Title: cDNA FLJ53290, highly similar to Cytoplasmic dynein 1 intermediate chain 2 (B4DPZ3) in Homo sapiens

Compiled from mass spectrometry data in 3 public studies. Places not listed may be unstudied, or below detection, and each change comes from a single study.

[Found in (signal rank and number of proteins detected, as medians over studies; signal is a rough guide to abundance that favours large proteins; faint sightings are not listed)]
- coronary artery smooth muscle cells  #580 of 4000 (1 study)
- gingival fibroblasts (Homo sapiens with Human alphaherpesvirus 1)  #1200 of 5200 (1 study)
- blood platelets  #1900 of 4100 (1 study)